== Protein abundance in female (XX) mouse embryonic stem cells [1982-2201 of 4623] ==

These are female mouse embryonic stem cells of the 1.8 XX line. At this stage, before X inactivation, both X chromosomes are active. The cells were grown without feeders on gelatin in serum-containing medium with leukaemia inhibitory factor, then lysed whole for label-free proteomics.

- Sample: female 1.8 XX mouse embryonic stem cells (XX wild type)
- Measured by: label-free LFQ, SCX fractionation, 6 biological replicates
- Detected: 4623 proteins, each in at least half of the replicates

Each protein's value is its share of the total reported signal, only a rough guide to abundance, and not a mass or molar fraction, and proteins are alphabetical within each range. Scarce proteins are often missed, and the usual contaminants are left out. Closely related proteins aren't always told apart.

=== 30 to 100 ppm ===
- Abl interactor 1 (Abi1) [Q8CBW3]
- Complex I assembly factor ACAD9, mitochondrial (Acad9) [Q8JZN5]
- Cytoplasmic aconitate hydratase (Aco1) [P28271]
- DNA dC->dU-editing enzyme APOBEC-3 (Apobec3) [Q99J72]
- MICOS complex subunit Mic27 (Apool) [Q78IK4]
- Aspartyl/asparaginyl beta-hydroxylase (Asph) [Q8BSY0]
- Sodium/potassium-transporting ATPase subunit beta-3 (Atp1b3) [P97370]
- Calcium-binding protein 39 (Cab39) [Q06138]
- Calpain small subunit 1 (Capns1) [O88456]
- Cell division cycle protein 16 homolog (Cdc16) [Q8R349]
- Cell division cycle protein 23 homolog (Cdc23) [Q8BGZ4]
- Cyclin-dependent kinase 7 (Cdk7) [Q03147]
- Phosphatidate cytidylyltransferase 2 (Cds2) [Q99L43]
- CLIP-associating protein 2 (Clasp2) [Q8BRT1]
- Mitochondrial disaggregase (Clpb) [Q60649]
- Protein CMSS1 (Cmss1) [Q9CZT6]
- CCR4-NOT transcription complex subunit 10 (Cnot10) [Q8BH15]
- COMM domain-containing protein 10 (Commd10) [Q8JZY2]
- CTP synthase 2 (Ctps2) [P70303]
- CWF19-like protein 1 (Cwf19l1) [Q8CI33]
- Probable ATP-dependent RNA helicase DDX52 (Ddx52) [Q8K301]
- Sphingolipid delta(4)-desaturase DES1 (Degs1) [O09005]
- ATP-dependent RNA helicase DHX29 (Dhx29) [Q6PGC1]
- Developmental pluripotency-associated protein 2 (Dppa2) [Q9CWH0]
- Exosome complex component RRP41 (Exosc4) [Q921I9]
- Glutamate--cysteine ligase regulatory subunit (Gclm) [O09172]
- GDP-L-fucose synthase (Gfus) [P23591]
- Guanine nucleotide-binding protein subunit alpha-11 (Gna11) [P21278]
- General transcription factor 3C polypeptide 4 (Gtf3c4) [Q8BMQ2]
- Holocytochrome c-type synthase (Hccs) [P53702]
- Porphobilinogen deaminase (Hmbs) [P22907]
- Heme oxygenase 2 (Hmox2) [O70252]
- Heat shock 70 kDa protein 1A (Hspa1a/Hspa1b) [Q61696]
- Intercellular adhesion molecule 1 (Icam1) [P13597]
- Insulin-like growth factor-binding protein 2 (Igfbp2) [P47877]
- Isochorismatase domain-containing protein 1 (Isoc1) [Q91V64]
- Mast/stem cell growth factor receptor Kit (Kit) [P05532]
- Lysosome-associated membrane glycoprotein 2 (Lamp2) [P17047]
- Leucine-rich repeat and WD repeat-containing protein 1 (LRWD1) [Q8BUI3]
- Protein LSM12 (Lsm12) [Q9D0R8]
- Microtubule-associated protein 1S (Map1s) [Q8C052]
- Dual specificity mitogen-activated protein kinase kinase 4 (Map2k4) [P47809]
- Large ribosomal subunit protein uL13m (Mrpl13) [Q9D1P0]
- Small ribosomal subunit protein uS10m (Mrps10) [Q80ZK0]
- Small ribosomal subunit protein mS35 (Mrps35) [Q8BJZ4]
- Metastasis-associated protein MTA3 (Mta3) [Q924K8]
- c-Myc-binding protein (Mycbp) [Q9EQS3]
- N-alpha-acetyltransferase 40 (Naa40) [Q8VE10]
- Neural cell adhesion molecule 1 (Ncam1) [P13595]
- NADH dehydrogenase [ubiquinone] 1 beta subcomplex subunit 9 (Ndufb9) [Q9CQJ8]
- NADH dehydrogenase [ubiquinone] iron-sulfur protein 2, mitochondrial (Ndufs2) [Q91WD5]
- NADH dehydrogenase [ubiquinone] iron-sulfur protein 4, mitochondrial (Ndufs4) [Q9CXZ1]
- Protein NipSnap homolog 1 (Nipsnap1) [O55125]
- Nitric oxide synthase-interacting protein (Nosip) [Q9D6T0]
- Cytosolic Fe-S cluster assembly factor NUBP2 (Nubp2) [Q9R061]
- Oxysterol-binding protein 1 (Osbp) [Q3B7Z2]
- Prolyl 4-hydroxylase subunit alpha-1 (P4ha1) [Q60715]
- Programmed cell death protein 4 (Pdcd4) [Q61823]
- Peroxisomal trans-2-enoyl-CoA reductase (Pecr) [Q99MZ7]
- ATP-dependent 6-phosphofructokinase, muscle type (Pfkm) [P47857]
- Phosphatidylinositol 4-kinase alpha (Pi4ka) [E9Q3L2]
- DNA-directed RNA polymerase I subunit RPA49 (Polr1e) [Q8K202]
- DNA-directed RNA polymerase I subunit RPA34 (Polr1g) [Q76KJ5]
- DNA-directed RNA polymerase II subunit RPB9 (Polr2i) [P60898]
- DNA-directed RNA polymerases I, II, and III subunit RPABC5 (Polr2l) [P62876]
- POU domain, class 2, transcription factor 1 (Pou2f1) [P25425]
- Inorganic pyrophosphatase 2, mitochondrial (Ppa2) [Q91VM9]
- Proteasome activator complex subunit 4 (Psme4) [Q5SSW2]
- Proline/serine-rich coiled-coil protein 1 (Psrc1) [Q9D0P7]
- Pyrroline-5-carboxylate reductase 1, mitochondrial (Pycr1) [Q922W5]
- Geranylgeranyl transferase type-2 subunit alpha (Rabggta) [Q9JHK4]
- Geranylgeranyl transferase type-2 subunit beta (Rabggtb) [P53612]
- E3 ubiquitin-protein ligase RING2 (Rnf2) [Q9CQJ4]
- RNA polymerase II-associated protein 1 (Rpap1) [Q80TE0]
- Histone deacetylase complex subunit SAP18 (Sap18) [O55128]
- SR-related and CTD-associated factor 4 (Scaf4) [Q7TSH6]
- Splicing regulator SDE2 (Sde2) [Q8K1J5]
- Sideroflexin-1 (Sfxn1) [Q99JR1]
- Shugoshin 2A (Sgo2a) [Q7TSY8]
- Tricarboxylate transport protein, mitochondrial (Slc25a1) [Q8JZU2]
- SWI/SNF-related matrix-associated actin-dependent regulator of chromatin subfamily B member 1 (Smarcb1) [Q9Z0H3]
- Transcription factor Sp1 (Sp1) [O89090]
- Signal recognition particle 9 kDa protein (Srp9) [P49962]
- Signal transducer and activator of transcription 3 (Stat3) [P42227]
- Surfeit locus protein 6 (Surf6) [P70279]
- THO complex subunit 7 homolog (Thoc7) [Q7TMY4]
- Translation machinery-associated protein 16 (Tma16) [Q9CR02]
- Transmembrane emp24 domain-containing protein 9 (Tmed9) [Q99KF1]
- Target of Myb1 membrane trafficking protein (Tom1) [O88746]
- TP53-binding protein 1 (Tp53bp1) [P70399]
- tRNA (guanine(26)-N(2))-dimethyltransferase (Trmt1) [Q3TX08]
- Ubiquitin-like modifier-activating enzyme 5 (Uba5) [Q8VE47]
- Ubiquitin carboxyl-terminal hydrolase 28 (Usp28) [Q5I043]
- WW domain-binding protein 2 (Wbp2) [P97765]
- Zinc finger protein 106 (Znf106) [O88466]

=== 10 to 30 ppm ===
- Acireductone dioxygenase (Adi1) [Q99JT9]
- Acylglycerol kinase, mitochondrial (Agk) [Q9ESW4]
- Agrin (Agrn) [A2ASQ1]
- AH receptor-interacting protein (Aip) [O08915]
- Aldehyde dehydrogenase family 16 member A1 (Aldh16a1) [Q571I9]
- AMP deaminase 2 (Ampd2) [Q9DBT5]
- Ankyrin repeat and KH domain containing 1 (Ankhd1) [E9PUR0]
- AP-3 complex subunit mu-1 (Ap3m1) [Q9JKC8]
- Methylthioribulose-1-phosphate dehydratase (Apip) [Q9WVQ5]
- ADP-ribosylation factor GTPase-activating protein 1 (Arfgap1) [Q9EPJ9]
- Armadillo repeat-containing protein 8 (Armc8) [Q9DBR3]
- Actin-related protein 2/3 complex subunit 5-like protein (Arpc5l) [Q9D898]
- Plasma membrane calcium-transporting ATPase 1 (Atp2b1) [G5E829]
- ATP synthase F(1) complex subunit epsilon, mitochondrial (Atp5f1e) [P56382]
- Aurora kinase B (Aurkb) [O70126]
- Flavin reductase (NADPH) (Blvrb) [Q923D2]
- Bromodomain-containing protein 3 (Brd3) [Q8K2F0]
- BRO1 domain-containing protein BROX (Brox) [Q8K2Q7]
- B-TFIID TATA-box binding protein associated factor 1 (Btaf1) [E9QAE3]
- Carnosine N-methyltransferase (Carnmt1) [Q80UY1]
- Coiled-coil domain-containing protein 86 (Ccdc86) [Q9JJ89]
- CD2 antigen cytoplasmic tail-binding protein 2 (Cd2bp2) [Q9CWK3]
- Pre-mRNA-processing factor 17 (Cdc40) [Q9DC48]
- Cyclin-dependent kinase 12 (Cdk12) [Q14AX6]
- Centromere protein V (Cenpv) [Q9CXS4]
- Chromodomain-helicase-DNA-binding protein 8 (Chd8) [Q09XV5]
- Cyclin-dependent kinases regulatory subunit 1 (Cks1b) [P61025]
- Coatomer subunit gamma-2 (Copg2) [Q9QXK3]
- Cytochrome c oxidase subunit 7A2, mitochondrial (Cox7a2) [P48771]
- Cleavage stimulation factor subunit 1 (Cstf1) [Q99LC2]
- Cathepsin B (Ctsb) [P10605]
- Lanosterol 14-alpha demethylase (Cyp51a1) [Q8K0C4]
- Lariat debranching enzyme (Dbr1) [Q923B1]
- Lipoamide acyltransferase component of branched-chain alpha-keto acid dehydrogenase complex, mitochondrial (Dbt) [P53395]
- DEAH (Asp-Glu-Ala-His) box polypeptide 37 (Dhx37) [Q6NZL1]
- Dematin (Dmtn) [Q9WV69]
- Dedicator of cytokinesis protein 6 (Dock6) [Q8VDR9]
- Deoxyhypusine hydroxylase (Dohh) [Q99LN9]
- Dynein light chain Tctex-type 1 (Dynlt1) [P51807]
- EH domain-containing protein 4 (Ehd4) [Q9EQP2]
- Eukaryotic translation initiation factor 4E type 2 (Eif4e2) [Q8BMB3]
- ER membrane protein complex subunit 1 (Emc1) [Q8C7X2]
- Exosome complex component RRP43 (Exosc8) [Q9D753]
- F-box only protein 30 (Fbxo30) [Q8BJL1]
- Folate receptor alpha (Folr1) [P35846]
- Alpha-ketoglutarate-dependent dioxygenase FTO (Fto) [Q8BGW1]
- Frataxin, mitochondrial (Fxn) [O35943]
- Glutamate--cysteine ligase catalytic subunit (Gclc) [P97494]
- ADP-ribosylation factor-binding protein GGA3 (Gga3) [Q8BMI3]
- Glutaminase kidney isoform, mitochondrial (Gls) [D3Z7P3]
- Glia maturation factor beta (Gmfb) [Q9CQI3]
- Golgi phosphoprotein 3 (Golph3) [Q9CRA5]
- Phospholipid hydroperoxide glutathione peroxidase GPX4 (Gpx4) [O70325]
- Glyoxylate reductase/hydroxypyruvate reductase (Grhpr) [Q91Z53]
- General transcription factor IIE subunit 2 (Gtf2e2) [Q9D902]
- H1 histone family, member X (H1f10) [Q80ZM5]
- Probable helicase with zinc finger domain (Helz) [Q6DFV5]
- Integrator complex subunit 7 (Ints7) [Q7TQK1]
- Isovaleryl-CoA dehydrogenase, mitochondrial (Ivd) [Q9JHI5]
- Lysine-specific demethylase 5C (Kdm5c) [P41230]
- Kinesin family member 13B (Kif13b) [A0A286YCV9]
- Krueppel-like factor 5 (Klf5) [Q9Z0Z7]
- Importin subunit alpha-3 (Kpna4) [O35343]
- RNA polymerase-associated protein LEO1 (Leo1) [Q5XJE5]
- Galectin-3 (Lgals3) [P16110]
- U6 snRNA-associated Sm-like protein LSm4 (Lsm4) [Q9QXA5]
- Mitotic spindle assembly checkpoint protein MAD1 (Mad1l1) [Q9WTX8]
- Methylcrotonoyl-CoA carboxylase subunit alpha, mitochondrial (Mccc1) [Q99MR8]
- Microfibrillar-associated protein 1B (Mfap1b/Mfap1a) [C0HKD9]
- Mis18-binding protein 1 (Mis18bp1) [Q80WQ8]
- Methylmalonyl-CoA mutase, mitochondrial (Mmut) [P16332]
- Large ribosomal subunit protein bL21m (Mrpl21) [Q9D1N9]
- Large ribosomal subunit protein mL37 (Mrpl37) [Q921S7]
- Large ribosomal subunit protein mL40 (Mrpl40) [Q9Z2Q5]
- Small ribosomal subunit protein mS22 (Mrps22) [Q9CXW2]
- Small ribosomal subunit protein uS7m (Mrps7) [Q80X85]
- Major vault protein (Mvp) [Q9EQK5]
- H/ACA ribonucleoprotein complex non-core subunit NAF1 (Naf1) [Q3UMQ8]
- Gamma-soluble NSF attachment protein (Napg) [Q9CWZ7]
- NAD(P)H-hydrate epimerase (Naxe) [Q8K4Z3]
- Negative elongation factor A (Nelfa) [Q8BG30]
- NAD(P)H dehydrogenase [quinone] 1 (Nqo1) [Q64669]
- Deubiquitinase OTUD6B (Otud6b) [Q8K2H2]
- Protein polybromo-1 (Pbrm1) [Q8BSQ9]
- PDZ and LIM domain protein 7 (Pdlim7) [Q3TJD7]
- Phosphorylated adapter RNA export protein (Phax) [Q9JJT9]
- Polyhomeotic-like protein 1 (Phc1) [Q64028]
- DNA-directed RNA polymerase II subunit RPB7 (Polr2g) [P62488]
- Peptidyl-prolyl cis-trans isomerase-like 4 (Ppil4) [Q9CXG3]
- Protein phosphatase inhibitor 2 (Ppp1r2) [Q9DCL8]
- Serine/threonine-protein phosphatase 6 catalytic subunit (Ppp6c) [Q9CQR6]
- Protein regulator of cytokinesis 1 (Prc1) [Q99K43]
- cAMP-dependent protein kinase type I-alpha regulatory subunit (Prkar1a) [Q9DBC7]
- ribose-phosphate diphosphokinase (Prps1l1) [Q8C5R8]
- 26S proteasome non-ATPase regulatory subunit 10 (Psmd10) [Q9Z2X2]
- Ester hydrolase C11orf54 homolog (Q91V76)
- Ras-related protein Rab-8A (Rab8a) [P55258]
- Retinol-binding protein 1 (Rbp1) [Q00915]
- Ras suppressor protein 1 (Rsu1) [Q01730]
- Reticulon-3 (Rtn3) [Q9ES97]
- Sorting and assembly machinery component 50 homolog (Samm50) [Q8BGH2]
- SAP30-binding protein (Sap30bp) [Q02614]
- SEC23-interacting protein (Sec23ip) [Q6NZC7]
- Mitochondrial ornithine transporter 1 (Slc25a15) [Q9WVD5]
- Solute carrier family 4 (anion exchanger), member 1, adaptor protein (Slc4a1ap) [E9PX68]
- Synaptosomal-associated protein 23 (Snap23) [O09044]
- Double-stranded RNA-binding protein Staufen homolog 1 (Stau1) [Q9Z108]
- Serine/threonine-protein kinase 4 (Stk4) [Q9JI11]
- Syntaxin-12 (Stx12) [Q9ER00]
- Switch-associated protein 70 (Swap70) [Q6A028]
- Methylcytosine dioxygenase TET2 (Tet2) [Q4JK59]
- Tropomyosin alpha-1 chain (Tpm1) [P58771]
- tRNA (adenine(58)-N(1))-methyltransferase non-catalytic subunit TRM6 (Trmt6) [Q8CE96]
- Pre-rRNA-processing protein TSR2 homolog (Tsr2) [Q8C8T8]
- Dual specificity protein kinase TTK (Ttk) [P35761]
- Thioredoxin domain-containing protein 12 (Txndc12) [Q9CQU0]
- UDP-N-acetylhexosamine pyrophosphorylase-like protein 1 (Uap1l1) [Q3TW96]
- Protein VAC14 homolog (Vac14) [Q80WQ2]
- Vacuolar protein-sorting-associated protein 36 (Vps36) [Q91XD6]
- WD repeat-containing protein 70 (Wdr70) [Q3TWF6]
- Pre-mRNA-splicing factor SYF1 (Xab2) [Q9DCD2]
- Zinc finger and BTB domain-containing protein 11 (Zbtb11) [G5E8B9]
- Zinc finger, MYM domain containing 1 (Zmym1) [Q3TJB1]
- Zinc finger protein 593 (Znf593) [Q9DB42]
- E3 ubiquitin-protein ligase ZNF598 (Znf598) [Q80YR4]